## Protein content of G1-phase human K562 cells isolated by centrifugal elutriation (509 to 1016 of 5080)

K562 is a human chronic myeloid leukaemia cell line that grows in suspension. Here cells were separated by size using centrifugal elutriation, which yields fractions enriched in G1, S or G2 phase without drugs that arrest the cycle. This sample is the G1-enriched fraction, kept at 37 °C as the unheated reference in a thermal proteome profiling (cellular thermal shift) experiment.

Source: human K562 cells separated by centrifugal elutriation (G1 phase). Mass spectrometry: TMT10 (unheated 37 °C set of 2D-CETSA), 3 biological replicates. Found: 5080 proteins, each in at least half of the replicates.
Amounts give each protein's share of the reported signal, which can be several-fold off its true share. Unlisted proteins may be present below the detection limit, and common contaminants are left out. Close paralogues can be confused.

| Gene | Accession | Amount (%) |
| --- | --- | --- |
| HSPB1 | P04792 | 0.048 |
| PMPCA | Q10713 | 0.048 |
| USP24 | Q9UPU5 | 0.048 |
| KIF4A | O95239 | 0.048 |
| PUF60 | Q9UHX1 | 0.048 |
| BAG6 | P46379 | 0.048 |
| AKR1C1 | Q04828 | 0.048 |
| PSMA7 | O14818 | 0.048 |
| ATP6V1C1 | P21283 | 0.048 |
| EIF2B1 | Q14232 | 0.048 |
| DNM1L | O00429 | 0.047 |
| RPS9 | P46781 | 0.047 |
| MYL4 | P12829 | 0.047 |
| VASP | P50552 | 0.047 |
| CBS | P35520 | 0.047 |
| PAFAH1B1 | P43034 | 0.047 |
| SMARCC1 | Q92922 | 0.047 |
| USO1 | O60763 | 0.047 |
| HNRNPR | O43390 | 0.047 |
| GSS | P48637 | 0.047 |
| PSMC6 | P62333 | 0.047 |
| NAMPT | P43490 | 0.047 |
| CAB39 | Q9Y376 | 0.047 |
| CYFIP1 | Q7L576 | 0.047 |
| ANXA5 | P08758 | 0.046 |
| SMARCA5 | O60264 | 0.046 |
| SEPTIN2 | Q15019 | 0.046 |
| RIF1 | Q5UIP0 | 0.046 |
| ARCN1 | P48444 | 0.046 |
| DCTN1 | Q14203 | 0.046 |
| SF1 | Q15637 | 0.046 |
| SYMPK | Q92797 | 0.046 |
| PABPC4 | Q13310 | 0.046 |
| ZC3HAV1 | Q7Z2W4 | 0.046 |
| HDAC2 | Q92769 | 0.046 |
| HARS1 | P12081 | 0.046 |
| TUBA1A | Q71U36 | 0.046 |
| RPL5 | P46777 | 0.046 |
| ATP6V1B2 | P21281 | 0.046 |
| PSMD5 | Q16401 | 0.046 |
| UAP1 | Q16222 | 0.046 |
| UNC45A | Q9H3U1 | 0.046 |
| UBE2V2 | Q15819 | 0.045 |
| RPL6 | Q02878 | 0.045 |
| NUCKS1 | Q9H1E3 | 0.045 |
| EDF1 | O60869 | 0.045 |
| PREP | P48147 | 0.045 |
| HNRNPUL2 | Q1KMD3 | 0.045 |
| CAPRIN1 | Q14444 | 0.045 |
| DDX19A | Q9NUU7 | 0.045 |
| TGM2 | P21980 | 0.045 |
| UMPS | P11172 | 0.045 |
| BZW1 | Q7L1Q6 | 0.045 |
| LTA4H | P09960 | 0.045 |
| AP2A1 | O95782 | 0.045 |
| TXNDC5 | Q8NBS9 | 0.045 |
| ALDH1A1 | P00352 | 0.044 |
| KRT19 | P08727 | 0.044 |
| FAF1 | Q9UNN5 | 0.044 |
| PSMA5 | P28066 | 0.044 |
| XPOT | O43592 | 0.044 |
| PSMD7 | P51665 | 0.044 |
| TSN | Q15631 | 0.044 |
| ECH1 | Q13011 | 0.044 |
| DCTN2 | Q13561 | 0.044 |
| AIMP1 | Q12904 | 0.044 |
| EIF2A | Q9BY44 | 0.044 |
| AP3B1 | O00203 | 0.043 |
| CEP85 | Q6P2H3 | 0.043 |
| AHSA1 | O95433 | 0.043 |
| NCAPD2 | Q15021 | 0.043 |
| RPL24 | P83731 | 0.043 |
| PDAP1 | Q13442 | 0.043 |
| GGCT | O75223 | 0.043 |
| PGM3 | O95394 | 0.043 |
| TSNAX | Q99598 | 0.043 |
| DPP3 | Q9NY33 | 0.043 |
| NAP1L1 | P55209 | 0.043 |
| NONO | Q15233 | 0.042 |
| DNAJB1 | P25685 | 0.042 |
| BOD1L1 | Q8NFC6 | 0.042 |
| THOC2 | Q8NI27 | 0.042 |
| DDX46 | Q7L014 | 0.042 |
| PDS5A | Q29RF7 | 0.042 |
| PTGES3 | Q15185 | 0.042 |
| RCC1 | P18754 | 0.042 |
| CLIP1 | P30622 | 0.042 |
| QARS1 | P47897 | 0.042 |
| TIMM44 | O43615 | 0.042 |
| PUM1 | Q14671 | 0.042 |
| ILF2 | Q12905 | 0.042 |
| ADSL | P30566 | 0.042 |
| CANX | P27824 | 0.042 |
| ANXA7 | P20073 | 0.042 |
| FARSA | Q9Y285 | 0.042 |
| VAT1 | Q99536 | 0.041 |
| GLRX3 | O76003 | 0.041 |
| SUB1 | P53999 | 0.041 |
| HSPA4L | O95757 | 0.041 |
| SLK | Q9H2G2 | 0.041 |
| HMGN1 | P05114 | 0.041 |
| HMGN5 | P82970 | 0.041 |
| SF3A3 | Q12874 | 0.041 |
| PNPT1 | Q8TCS8 | 0.041 |
| ACTR3 | P61158 | 0.041 |
| RPL13 | P26373 | 0.041 |
| BUB3 | O43684 | 0.041 |
| UBE2I | P63279 | 0.041 |
| BCAP31 | P51572 | 0.041 |
| PPIL1 | Q9Y3C6 | 0.041 |
| ERP44 | Q9BS26 | 0.04 |
| RBM12 | Q9NTZ6 | 0.04 |
| PSMD14 | O00487 | 0.04 |
| KPNA2 | P52292 | 0.04 |
| HBS1L | Q9Y450 | 0.04 |
| ACTR2 | P61160 | 0.04 |
| PFDN2 | Q9UHV9 | 0.04 |
| PRRC2A | P48634 | 0.04 |
| COLGALT1 | Q8NBJ5 | 0.04 |
| UBAP2L | Q14157 | 0.04 |
| TTLL12 | Q14166 | 0.04 |
| RPL23 | P62829 | 0.04 |
| ALDH18A1 | P54886 | 0.04 |
| SNAP29 | O95721 | 0.04 |
| PPME1 | Q9Y570 | 0.04 |
| PDLIM1 | O00151 | 0.04 |
| MAP1B | P46821 | 0.04 |
| EIF4A3 | P38919 | 0.04 |
| VBP1 | P61758 | 0.04 |
| CUL2 | Q13617 | 0.039 |
| DDX3X | O00571 | 0.039 |
| PRMT5 | O14744 | 0.039 |
| YTHDF2 | Q9Y5A9 | 0.039 |
| CHORDC1 | Q9UHD1 | 0.039 |
| PFDN6 | O15212 | 0.039 |
| ADSS2 | P30520 | 0.039 |
| EPS15 | P42566 | 0.039 |
| CNN2 | Q99439 | 0.039 |
| IPO9 | Q96P70 | 0.039 |
| PPP2R2A | P63151 | 0.039 |
| CCAR1 | Q8IX12 | 0.039 |
| RAB7A | P51149 | 0.039 |
| EIF3M | Q7L2H7 | 0.039 |
| CTSD | P07339 | 0.039 |
| PITPNB | P48739 | 0.039 |
| NCAPG | Q9BPX3 | 0.039 |
| CORO7 | P57737 | 0.039 |
| AIFM1 | O95831 | 0.039 |
| RPL9 | P32969 | 0.039 |
| MTPN | P58546 | 0.038 |
| RPL7A | P62424 | 0.038 |
| SUPT6H | Q7KZ85 | 0.038 |
| TCERG1 | O14776 | 0.038 |
| PPP1CC | P36873 | 0.038 |
| CDV3 | Q9UKY7 | 0.038 |
| XRN2 | Q9H0D6 | 0.038 |
| ASH2L | Q9UBL3 | 0.038 |
| DNAJC8 | O75937 | 0.038 |
| PICALM | Q13492 | 0.038 |
| ITPA | Q9BY32 | 0.038 |
| PRDX3 | P30048 | 0.038 |
| TXNRD1 | Q16881 | 0.038 |
| CYCS | P99999 | 0.038 |
| PLCG1 | P19174 | 0.038 |
| SERPINB1 | P30740 | 0.038 |
| PFKM | P08237 | 0.038 |
| NPLOC4 | Q8TAT6 | 0.038 |
| RPS17 | P08708 | 0.038 |
| PDHB | P11177 | 0.038 |
| DYNC1LI1 | Q9Y6G9 | 0.038 |
| HNRNPDL | O14979 | 0.038 |
| EPB41 | P11171 | 0.038 |
| PUS7 | Q96PZ0 | 0.038 |
| ATXN10 | Q9UBB4 | 0.038 |
| SNX2 | O60749 | 0.037 |
| RAB11B | Q15907 | 0.037 |
| FLII | Q13045 | 0.037 |
| RBBP4 | Q09028 | 0.037 |
| GOT1 | P17174 | 0.037 |
| IGF2BP3 | O00425 | 0.037 |
| CLPX | O76031 | 0.037 |
| HAT1 | O14929 | 0.037 |
| SFPQ | P23246 | 0.037 |
| SNX5 | Q9Y5X3 | 0.037 |
| CLASP1 | Q7Z460 | 0.037 |
| ACTL6A | O96019 | 0.037 |
| H3C1 | P68431 | 0.037 |
| MYL6 | P60660 | 0.037 |
| PDHA1 | P08559 | 0.037 |
| TXN | P10599 | 0.037 |
| NUP153 | P49790 | 0.037 |
| SMCHD1 | A6NHR9 | 0.037 |
| EIF1AX | P47813 | 0.037 |
| GRPEL1 | Q9HAV7 | 0.037 |
| NUDT5 | Q9UKK9 | 0.037 |
| SKP1 | P63208 | 0.037 |
| RPL17 | P18621 | 0.037 |
| TXNL1 | O43396 | 0.037 |
| RPS6 | P62753 | 0.037 |
| CUL4A | Q13619 | 0.037 |
| RPS11 | P62280 | 0.037 |
| CSNK2A1 | P68400 | 0.037 |
| NCAPH | Q15003 | 0.037 |
| PRKCB | P05771 | 0.037 |
| RANBP3 | Q9H6Z4 | 0.036 |
| UBR5 | O95071 | 0.036 |
| DRG1 | Q9Y295 | 0.036 |
| HTATSF1 | O43719 | 0.036 |
| LRRC47 | Q8N1G4 | 0.036 |
| PSMB5 | P28074 | 0.036 |
| NCKAP1 | Q9Y2A7 | 0.036 |
| CSK | P41240 | 0.036 |
| RAB3GAP2 | Q9H2M9 | 0.036 |
| PPP2R5D | Q14738 | 0.036 |
| TPX2 | Q9ULW0 | 0.036 |
| RPL15 | P61313 | 0.036 |
| RPS24 | P62847 | 0.036 |
| RPAP3 | Q9H6T3 | 0.036 |
| RPL13A | P40429 | 0.036 |
| C1QBP | Q07021 | 0.036 |
| PSMB1 | P20618 | 0.036 |
| ALDH2 | P05091 | 0.036 |
| PPP1R12A | O14974 | 0.036 |
| CUL1 | Q13616 | 0.036 |
| BAG2 | O95816 | 0.035 |
| CIAPIN1 | Q6FI81 | 0.035 |
| MAGOHB | Q96A72 | 0.035 |
| RPS13 | P62277 | 0.035 |
| RPL7 | P18124 | 0.035 |
| FERMT3 | Q86UX7 | 0.035 |
| ARPC1B | O15143 | 0.035 |
| ELOB | Q15370 | 0.035 |
| CPNE3 | O75131 | 0.035 |
| SRRT | Q9BXP5 | 0.035 |
| SSBP1 | Q04837 | 0.035 |
| PSME4 | Q14997 | 0.035 |
| SPTB | P11277 | 0.035 |
| MRE11 | P49959 | 0.035 |
| CEP170 | Q5SW79 | 0.035 |
| CAPZA1 | P52907 | 0.035 |
| COPS2 | P61201 | 0.035 |
| CBX3 | Q13185 | 0.035 |
| H1-2 | P16403 | 0.035 |
| KDM1A | O60341 | 0.035 |
| SNX1 | Q13596 | 0.035 |
| EHD1 | Q9H4M9 | 0.035 |
| UFD1 | Q92890 | 0.035 |
| DLST | P36957 | 0.034 |
| JPT2 | Q9H910 | 0.034 |
| OXSR1 | O95747 | 0.034 |
| PFKL | P17858 | 0.034 |
| STAT3 | P40763 | 0.034 |
| RPS10 | P46783 | 0.034 |
| RECQL | P46063 | 0.034 |
| UGP2 | Q16851 | 0.034 |
| TXLNA | P40222 | 0.034 |
| CNDP2 | Q96KP4 | 0.034 |
| EDC4 | Q6P2E9 | 0.034 |
| SH3BGRL | O75368 | 0.034 |
| PITRM1 | Q5JRX3 | 0.034 |
| RNF40 | O75150 | 0.034 |
| UBE2O | Q9C0C9 | 0.034 |
| HSPA14 | Q0VDF9 | 0.034 |
| PSAT1 | Q9Y617 | 0.034 |
| MAD2L1 | Q13257 | 0.034 |
| SGTA | O43765 | 0.034 |
| NACA | E9PAV3 | 0.034 |
| TTC1 | Q99614 | 0.034 |
| PPIF | P30405 | 0.034 |
| RDX | P35241 | 0.034 |
| EIF3H | O15372 | 0.034 |
| SBDS | Q9Y3A5 | 0.034 |
| SBNO1 | A3KN83 | 0.034 |
| RPL18 | Q07020 | 0.034 |
| POLR2B | P30876 | 0.034 |
| FMC1 | Q96HJ9 | 0.034 |
| GCC2 | Q8IWJ2 | 0.034 |
| MTA2 | O94776 | 0.034 |
| PSIP1 | O75475 | 0.033 |
| TRMT10C | Q7L0Y3 | 0.033 |
| NANS | Q9NR45 | 0.033 |
| ADK | P55263 | 0.033 |
| PPA2 | Q9H2U2 | 0.033 |
| SEC13 | P55735 | 0.033 |
| EIF3D | O15371 | 0.033 |
| DEK | P35659 | 0.033 |
| TBCA | O75347 | 0.033 |
| FABP5 | Q01469 | 0.033 |
| CA8 | P35219 | 0.033 |
| PTPN11 | Q06124 | 0.033 |
| ACADVL | P49748 | 0.033 |
| ECHS1 | P30084 | 0.033 |
| TJP1 | Q07157 | 0.033 |
| AASDHPPT | Q9NRN7 | 0.033 |
| PRPF19 | Q9UMS4 | 0.033 |
| NAP1L4 | Q99733 | 0.033 |
| GRB2 | P62993 | 0.033 |
| STK26 | Q9P289 | 0.033 |
| PSMA2 | P25787 | 0.033 |
| RAB3GAP1 | Q15042 | 0.032 |
| NLRP2 | Q9NX02 | 0.032 |
| PPIL2 | Q13356 | 0.032 |
| RPL23A | P62750 | 0.032 |
| NUP205 | Q92621 | 0.032 |
| NUP88 | Q99567 | 0.032 |
| RRBP1 | Q9P2E9 | 0.032 |
| HSPBP1 | Q9NZL4 | 0.032 |
| DNAJB11 | Q9UBS4 | 0.032 |
| METAP2 | P50579 | 0.032 |
| PRPS1 | P60891 | 0.032 |
| HNRNPUL1 | Q9BUJ2 | 0.032 |
| PPIH | O43447 | 0.032 |
| MTDH | Q86UE4 | 0.032 |
| FDXR | P22570 | 0.032 |
| VPS26A | O75436 | 0.032 |
| MDC1 | Q14676 | 0.032 |
| SEPTIN11 | Q9NVA2 | 0.032 |
| UBAC1 | Q9BSL1 | 0.032 |
| TMSB4X | P62328 | 0.032 |
| SUCLA2 | Q9P2R7 | 0.032 |
| CCDC88A | Q3V6T2 | 0.031 |
| RPL19 | P84098 | 0.031 |
| USP48 | Q86UV5 | 0.031 |
| MPP1 | Q00013 | 0.031 |
| SEPTIN5 | Q99719 | 0.031 |
| PRPF3 | O43395 | 0.031 |
| PSMB2 | P49721 | 0.031 |
| ZFR | Q96KR1 | 0.031 |
| EIF3F | O00303 | 0.031 |
| NCBP1 | Q09161 | 0.031 |
| TARDBP | Q13148 | 0.031 |
| GRSF1 | Q12849 | 0.031 |
| DTYMK | P23919 | 0.031 |
| GCSH | P23434 | 0.031 |
| MTHFD2 | P13995 | 0.031 |
| LETM1 | O95202 | 0.031 |
| RB1 | P06400 | 0.031 |
| ZC3H15 | Q8WU90 | 0.031 |
| BIRC6 | Q9NR09 | 0.031 |
| ARF5 | P84085 | 0.031 |
| BPTF | Q12830 | 0.031 |
| UBE2N | P61088 | 0.031 |
| RAB1A | P62820 | 0.031 |
| SLC3A2 | P08195 | 0.031 |
| CMTR1 | Q8N1G2 | 0.031 |
| ACADM | P11310 | 0.031 |
| NAA25 | Q14CX7 | 0.031 |
| NUP107 | P57740 | 0.031 |
| PPP2CB | P62714 | 0.031 |
| POLD1 | P28340 | 0.031 |
| SEC23B | Q15437 | 0.03 |
| DBNL | Q9UJU6 | 0.03 |
| TBRG4 | Q969Z0 | 0.03 |
| MCMBP | Q9BTE3 | 0.03 |
| OTUB1 | Q96FW1 | 0.03 |
| ARID3A | Q99856 | 0.03 |
| PSMG2 | Q969U7 | 0.03 |
| UBE3A | Q05086 | 0.03 |
| DHFR | P00374 | 0.03 |
| NUP155 | O75694 | 0.03 |
| PACSIN2 | Q9UNF0 | 0.03 |
| RBM14 | Q96PK6 | 0.03 |
| CRYZ | Q08257 | 0.03 |
| ACY1 | Q03154 | 0.03 |
| RHOA | P61586 | 0.03 |
| UROD | P06132 | 0.03 |
| SRM | P19623 | 0.03 |
| DDX42 | Q86XP3 | 0.03 |
| MATR3 | P43243 | 0.03 |
| PPM1F | P49593 | 0.03 |
| APEH | P13798 | 0.03 |
| RTN4 | Q9NQC3 | 0.03 |
| RPL18A | Q02543 | 0.03 |
| ACTR1A | P61163 | 0.03 |
| REXO2 | Q9Y3B8 | 0.03 |
| GRHPR | Q9UBQ7 | 0.03 |
| POLE | Q07864 | 0.03 |
| PPIP5K2 | O43314 | 0.03 |
| TNKS1BP1 | Q9C0C2 | 0.03 |
| NAA50 | Q9GZZ1 | 0.03 |
| UBE2M | P61081 | 0.03 |
| RPS12 | P25398 | 0.03 |
| GATAD2A | Q86YP4 | 0.03 |
| CUL5 | Q93034 | 0.03 |
| XPNPEP1 | Q9NQW7 | 0.03 |
| IDH3A | P50213 | 0.029 |
| QPRT | Q15274 | 0.029 |
| CTNND1 | O60716 | 0.029 |
| NUP133 | Q8WUM0 | 0.029 |
| OGDH | Q02218 | 0.029 |
| AQR | O60306 | 0.029 |
| POLR1B | Q9H9Y6 | 0.029 |
| MTR | Q99707 | 0.029 |
| ELOC | Q15369 | 0.029 |
| GTF3C4 | Q9UKN8 | 0.029 |
| POLR1A | O95602 | 0.029 |
| TXNRD2 | Q9NNW7 | 0.029 |
| PRDX5 | P30044 | 0.029 |
| PAIP1 | Q9H074 | 0.029 |
| MCTS1 | Q9ULC4 | 0.029 |
| PPP4R3A | Q6IN85 | 0.029 |
| EML4 | Q9HC35 | 0.029 |
| WNK1 | Q9H4A3 | 0.029 |
| CNBP | P62633 | 0.029 |
| RBM39 | Q14498 | 0.029 |
| NADK2 | Q4G0N4 | 0.029 |
| CHMP4B | Q9H444 | 0.029 |
| MAP3K4 | Q9Y6R4 | 0.029 |
| COPS3 | Q9UNS2 | 0.029 |
| ERO1A | Q96HE7 | 0.029 |
| CTNNBL1 | Q8WYA6 | 0.029 |
| CARM1 | Q86X55 | 0.028 |
| PSMD8 | P48556 | 0.028 |
| SEC24C | P53992 | 0.028 |
| SARNP | P82979 | 0.028 |
| ZNF207 | O43670 | 0.028 |
| CPSF6 | Q16630 | 0.028 |
| MLH1 | P40692 | 0.028 |
| RPL10 | P27635 | 0.028 |
| EIF2B3 | Q9NR50 | 0.028 |
| HNRNPAB | Q99729 | 0.028 |
| TSFM | P43897 | 0.028 |
| SAFB2 | Q14151 | 0.028 |
| MMUT | P22033 | 0.028 |
| ARHGEF2 | Q92974 | 0.028 |
| BRD4 | O60885 | 0.028 |
| SCAF4 | O95104 | 0.028 |
| VRK1 | Q99986 | 0.028 |
| GTF2F1 | P35269 | 0.028 |
| TFAM | Q00059 | 0.028 |
| CAST | P20810 | 0.028 |
| TNPO3 | Q9Y5L0 | 0.028 |
| SRP72 | O76094 | 0.028 |
| SHTN1 | A0MZ66 | 0.028 |
| OGT | O15294 | 0.028 |
| CTSA | P10619 | 0.028 |
| EIF4E | P06730 | 0.027 |
| PYCARD | Q9ULZ3 | 0.027 |
| IMPA1 | P29218 | 0.027 |
| SEH1L | Q96EE3 | 0.027 |
| SRP54 | P61011 | 0.027 |
| LMNB1 | P20700 | 0.027 |
| RPL32 | P62910 | 0.027 |
| SNRNP70 | P08621 | 0.027 |
| SMAP | O00193 | 0.027 |
| TBL1XR1 | Q9BZK7 | 0.027 |
| TACC3 | Q9Y6A5 | 0.027 |
| BTF3 | P20290 | 0.027 |
| CAPG | P40121 | 0.027 |
| ARID1A | O14497 | 0.027 |
| PRKAR2A | P13861 | 0.027 |
| RPS6KA1 | Q15418 | 0.027 |
| PSMG1 | O95456 | 0.027 |
| CSTF2 | P33240 | 0.027 |
| TRIM25 | Q14258 | 0.027 |
| USP47 | Q96K76 | 0.027 |
| WDHD1 | O75717 | 0.027 |
| SRRM2 | Q9UQ35 | 0.027 |
| SUMO3 | P55854 | 0.027 |
| RPS7 | P62081 | 0.027 |
| RNMT | O43148 | 0.027 |
| CERT1 | Q9Y5P4 | 0.027 |
| CENPF | P49454 | 0.027 |
| SERPINB9 | P50453 | 0.027 |
| CDK5 | Q00535 | 0.027 |
| COPS5 | Q92905 | 0.027 |
| PSME2 | Q9UL46 | 0.027 |
| RPL10A | P62906 | 0.026 |
| ECI2 | O75521 | 0.026 |
| IGF2R | P11717 | 0.026 |
| SCP2 | P22307 | 0.026 |
| RCSD1 | Q6JBY9 | 0.026 |
| LSM2 | Q9Y333 | 0.026 |
| KIF2A | O00139 | 0.026 |
| CSTF3 | Q12996 | 0.026 |
| TBC1D15 | Q8TC07 | 0.026 |
| RNF214 | Q8ND24 | 0.026 |
| AP3D1 | O14617 | 0.026 |
| TBCE | Q15813 | 0.026 |
| LIN28B | Q6ZN17 | 0.026 |
| SNRPA1 | P09661 | 0.026 |
| ACOT7 | O00154 | 0.026 |
| PRPF4 | O43172 | 0.026 |
| KPNA6 | O60684 | 0.026 |
| CAPN2 | P17655 | 0.026 |
| TYMS | P04818 | 0.026 |
| PCNP | Q8WW12 | 0.026 |
| HEXB | P07686 | 0.026 |
| S100A13 | Q99584 | 0.026 |
| AAMP | Q13685 | 0.026 |
| DNAAF5 | Q86Y56 | 0.026 |
| RPS23 | P62266 | 0.026 |
| LARP1 | Q6PKG0 | 0.026 |
| LSM14A | Q8ND56 | 0.026 |
| GTSF1 | Q8WW33 | 0.026 |
| LRRC40 | Q9H9A6 | 0.026 |
| JPT1 | Q9UK76 | 0.025 |
| VTA1 | Q9NP79 | 0.025 |
| WDR5 | P61964 | 0.025 |
| GLMN | Q92990 | 0.025 |
| MAP1A | P78559 | 0.025 |
| ACSL3 | O95573 | 0.025 |
| GATD3 | P0DPI2 | 0.025 |
| RPS25 | P62851 | 0.025 |
| NAE1 | Q13564 | 0.025 |
| ARHGAP18 | Q8N392 | 0.025 |
| PYCR2 | Q96C36 | 0.025 |
| RFC5 | P40937 | 0.025 |